Trypanosoma cruzi Tc00.1047053511507.100 (NFACT RNA-binding domain-containing protein)

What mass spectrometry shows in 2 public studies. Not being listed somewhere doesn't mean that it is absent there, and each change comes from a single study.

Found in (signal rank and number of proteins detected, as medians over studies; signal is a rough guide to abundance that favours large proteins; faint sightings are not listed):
* epimastigotes	rank 2500 of 7500 (1 study)
* cultured cells (Trypanosoma cruzi with Rattus norvegicus)	rank 1800 of 3100 (1 study)
* cultured cells	rank 2200 of 3300 (1 study)

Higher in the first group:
* metacyclic trypomastigotes vs epimastigotes — Trypanosoma cruzi Sylvio X10 metacyclic trypomastigotes purified from culture vs Trypanosoma cruzi Sylvio X10 epimastigotes from axenic culture — 3.6× (n=4)
* amastigotes vs epimastigotes — Trypanosoma cruzi Sylvio X10 amastigotes purified from infected H9-C2 cardiomyocyte cultures vs Trypanosoma cruzi Sylvio X10 epimastigotes from axenic culture — 7.8× (n=4)
* cell-derived trypomastigotes vs epimastigotes — Trypanosoma cruzi Sylvio X10 cell culture-derived trypomastigotes from infected H9-C2 cardiomyocyte cultures vs Trypanosoma cruzi Sylvio X10 epimastigotes from axenic culture — 6.3× (n=4)